# Lsm3 U6 snRNA-associated Sm-like protein LSm3 in Mus musculus (entries 1 to 154 of 308)

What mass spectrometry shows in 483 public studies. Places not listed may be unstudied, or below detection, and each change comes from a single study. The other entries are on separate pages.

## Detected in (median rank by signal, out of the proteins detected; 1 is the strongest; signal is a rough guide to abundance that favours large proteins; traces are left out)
- mini-oocytes; #200 of 6000 (1 study)
- hepatoma cells; #300 of 8600 (1 study)
- lung adenocarcinoma cells; #280 of 5500 (1 study)
- spinal cord stem cell cultures; #450 of 7700 (1 study)
- MII oocytes; #400 of 5200 (3 studies, 300 to 780)
- splenic red pulp macrophages; #450 of 6400 (1 study)
- inhibitory forebrain neurons; #350 of 3800 (1 study)
- neuroblastoma tumor; #530 of 8200 (2 studies, 360 to 700)
- late 1-cell embryo; #430 of 5200 (2 studies, 190 to 660)
- mast cells; #480 of 6600 (1 study)
- cardiac outflow tract; #490 of 6200 (1 study)
- full-grown oocytes; #380 of 3200 (2 studies, 290 to 460)
- late 2-cell embryo; #500 of 5200 (2 studies, 190 to 800)
- MIN6 cells; #630 of 8300 (1 study)
- hematopoietic progenitor cells; #560 of 6600 (1 study)
- Pfa1 cells; #440 of 4100 (1 study)
- peritoneal macrophages; #600 of 6800 (1 study)
- Hepa 1-6 cells; #590 of 6100 (2 studies, 360 to 820)
- pancreatic cancer cells; #670 of 7100 (1 study)
- thymus; #770 of 7900 (2 studies, 460 to 1100)
- oocytes; #520 of 3600 (5 studies, 200 to 1300)
- spleen; #790 of 7500 (9 studies, middle half 640 to 1500)
- femur; #600 of 3700 (2 studies, 390 to 820)
- dentate gyrus granule cell layer; #610 of 3700 (1 study)
- gonadal white adipocytes; #890 of 7600 (1 study)
- pancreatic epithelial cells; #770 of 5400 (1 study)
- cecal submucosal edema; #500 of 2100 (1 study)
- Hoxb8 progenitor cells; #770 of 4800 (1 study)
- intestine; #970 of 7600 (3 studies, 440 to 2900)
- testis; #1000 of 8400 (3 studies, 370 to 1800)
- embryonic cerebral cortex; #880 of 6200 (2 studies, 480 to 1300)
- morula; #560 of 2400 (4 studies, 200 to 940)
- pelvis; #910 of 6100 (1 study)
- spleen T cells; #680 of 3300 (1 study)
- muscle stem cells; #910 of 5900 (2 studies, 770 to 1100)
- large intestine; #1000 of 7300 (1 study)
- blastocyst; #800 of 4200 (5 studies, 470 to 2000)
- forearm bone; #1000 of 6400 (1 study)
- jejunum; #960 of 5400 (3 studies, 460 to 1300)
- cortical cultures; #680 of 2700 (2 studies, 180 to 1200)
- AML12 cells; #1000 of 5600 (2 studies, 870 to 1100)
- Neuro-2a cells; #960 of 5200 (4 studies, 300 to 3500)
- mammary tumor cells; #700 of 2800 (2 studies, 400 to 1000)
- 1-cell embryo; #600 of 2000 (2 studies, 500 to 690)
- 4-cell embryo; #620 of 2000 (3 studies, 190 to 860)
- mIMCD-3 cells; #990 of 5100 (2 studies, 320 to 1700)
- preMegE bone marrow progenitors; #910 of 4200 (1 study)
- Renca cells; #440 of 920 (1 study)
- gonadal adipose tissue; #1200 of 6400 (1 study)
- germinal vesicle oocytes; #900 of 3800 (2 studies, 880 to 920)
- microglia; #1100 of 6000 (9 studies, middle half 560 to 1400)
- BMA3.1A7 cells; #1100 of 5500 (1 study)
- 8-cell embryo; #650 of 1900 (4 studies, 200 to 900)
- pre-B cells; #810 of 3000 (2 studies, 180 to 1400)
- GT1-7 cells; #920 of 3700 (1 study)
- ovary; #1300 of 6900 (2 studies, 450 to 2100)
- neural progenitor cells; #740 of 2400 (3 studies, 450 to 1400)
- small cell lung cancer cells; #1200 of 5700 (1 study)
- cerebellum; #1200 of 6300 (6 studies, 510 to 2200)
- retina; #1100 of 4500 (9 studies, middle half 960 to 1400)
- cortical neurons; #1200 of 5500 (5 studies, 530 to 3300)
- activated T cells; #760 of 2300 (1 study)
- stomach; #1400 of 7700 (3 studies, 1100 to 1700)
- 3T3-L1 adipocytes; #890 of 3000 (1 study)
- 2-cell embryo; #710 of 1800 (2 studies, 550 to 870)
- embryo; #1200 of 5400 (2 studies, 920 to 1500)
- colon; #1500 of 7500 (5 studies, 760 to 2700)
- preCFU-E bone marrow progenitors; #1100 of 4400 (1 study)
- C2C12 myotubes; #1000 of 3800 (3 studies, 340 to 1200)
- hematopoietic stem cells; #1200 of 5100 (2 studies, 980 to 1400)
- calvarial osteoblasts; #1200 of 4800 (1 study)
- neocortex; #1200 of 5100 (1 study)
- glomerulus; #1400 of 6200 (4 studies, 230 to 1700)
- embryonic stem cells; #1200 of 5000 (23 studies, middle half 750 to 2100)
- cortex; #1200 of 4600 (2 studies, 900 to 1500)
- cortical cultures (Mus musculus with Human alphaherpesvirus 1); #1100 of 4100 (1 study)
- bone marrow; #1400 of 6200 (3 studies, 1100 to 1800)
- renal proximal tubule cells; #800 of 2000 (1 study)
- retinal progenitor cells; #1200 of 4700 (1 study)
- γδT17 cells; #1400 of 6100 (1 study)
- cardiomyocytes; #1300 of 5500 (1 study)
- adipose tissue; #1500 of 6500 (1 study)
- hepatocytes; #1300 of 5300 (2 studies, 800 to 1900)
- saliva; #960 of 2700 (1 study)
- astrocytes; #1500 of 6800 (2 studies, 1000 to 2000)
- subcutaneous white adipose tissue; #1400 of 6100 (3 studies, 1000 to 1700)
- intestinal epithelial cells; #1600 of 7300 (1 study)
- lung; #1600 of 6800 (10 studies, middle half 1300 to 3300)
- CD4+ T cells; #1500 of 6600 (8 studies, middle half 910 to 2800)
- paw skin; #1600 of 6900 (2 studies)
- brain endothelial cells; #1400 of 5500 (3 studies, 1400 to 1800)
- Pfa1 embryonic fibroblasts; #850 of 1900 (1 study)
- activated B cells; #1700 of 7800 (2 studies, 1500 to 1900)
- calvaria; #1300 of 4600 (1 study)
- prostate; #1100 of 3100 (2 studies, 980 to 1200)
- naive CD4+ T cells; #1100 of 3100 (1 study)
- nucleus accumbens; #1500 of 5400 (1 study)
- immortalized bone marrow-derived macrophages; #1300 of 3900 (4 studies, 990 to 1700)
- small intestine; #1600 of 6000 (2 studies, 1200 to 2000)
- pancreatic islets; #1900 of 8400 (3 studies, 1400 to 2200)
- alveolar macrophages; #1300 of 4000 (1 study)
- cortical GFP-negative cells; #1300 of 3900 (2 studies, 850 to 1800)
- spermatocytes; #1700 of 7000 (1 study)
- Hoxb8-derived neutrophils; #1300 of 3900 (1 study)
- hypothalamus; #1700 of 6300 (5 studies, 720 to 3800)
- blood progenitor cells; #1900 of 8300 (1 study)
- spinal cord macrophages; #2000 of 8400 (1 study)
- metaphase II oocytes; #880 of 1600 (1 study)
- skin; #1100 of 2700 (3 studies, 1000 to 1300)
- pluripotent stem cells; #1800 of 7000 (1 study)
- somites; #1900 of 7500 (1 study)
- kidney; #1800 of 6700 (11 studies, middle half 850 to 3100)
- T cells; #1600 of 5100 (4 studies, 760 to 4000)
- T-cell blasts; #1400 of 4100 (1 study)
- CD8+ T cells; #1800 of 6500 (14 studies, middle half 1100 to 2300)
- splenic CD4+ T cells; #920 of 1700 (1 study)
- primary myoblasts; #1600 of 5000 (2 studies, 1100 to 2100)
- cochlea; #810 of 1300 (1 study)
- NIH-3T3 cells; #1500 of 4300 (7 studies, 890 to 2700)
- bone marrow pro/pre-B cells; #1500 of 4200 (1 study)
- sciatic nerve; #1800 of 6400 (5 studies, 880 to 2900)
- spermatogonia; #1800 of 5900 (2 studies, 1500 to 2000)
- MutuDC cells; #1900 of 6400 (1 study)
- neural stem cells; #1900 of 6500 (2 studies, 1700 to 2100)
- NCU10K cells; #1400 of 3600 (1 study)
- olfactory bulb; #1700 of 5200 (2 studies, 1500 to 2000)
- right ventricle; #1700 of 4900 (3 studies, 1100 to 3100)
- peripheral nerve; #1300 of 2900 (1 study)
- embryonic fibroblasts; #1700 of 5000 (21 studies, middle half 1000 to 2300)
- bEnd.3 cells; #1800 of 5300 (2 studies, 1200 to 2300)
- aorta; #1500 of 4000 (2 studies, 1400 to 1700)
- epididymal white adipose tissue; #2000 of 6700 (2 studies, 1500 to 2400)
- anterior presomitic mesoderm; #2100 of 7500 (1 study)
- brown adipose tissue; #1900 of 6000 (4 studies, 1200 to 5300)
- glomeruli; #2400 of 9700 (1 study)
- blood plasma; #1200 of 2400 (1 study)
- Ba/F3 cells; #1800 of 4900 (3 studies, 1700 to 2600)
- hippocampus; #1800 of 5400 (18 studies, middle half 1500 to 2000)
- induced regulatory T cells; #1600 of 3800 (1 study)
- small intestine epithelium; #1700 of 4200 (2 studies, 1100 to 2300)
- liver; #1900 of 5400 (48 studies, middle half 1400 to 2600)
- BV-2 cells; #2000 of 6000 (5 studies, 770 to 4000)
- round spermatids; #2000 of 6100 (2 studies, 1800 to 2300)
- soleus muscle; #1700 of 4200 (3 studies, 600 to 2400)
- skeletal muscle; #1700 of 4200 (6 studies, 870 to 2200)
- cytotoxic T cells; #2100 of 6600 (5 studies, 1200 to 2500)
- posterior presomitic mesoderm; #2300 of 7400 (1 study)
- intestinal organoids; #1800 of 4600 (3 studies, 1000 to 2500)
- gastrocnemius muscle; #1800 of 4700 (2 studies, 1700 to 2000)
- granulosa cells; #1500 of 3200 (1 study)
- left ventricle; #1900 of 4900 (4 studies, 1000 to 2400)
- kidney glomerulus; #2600 of 8800 (1 study)
- brain; #2100 of 5800 (21 studies, middle half 1700 to 3100)
- head; #2100 of 5800 (1 study)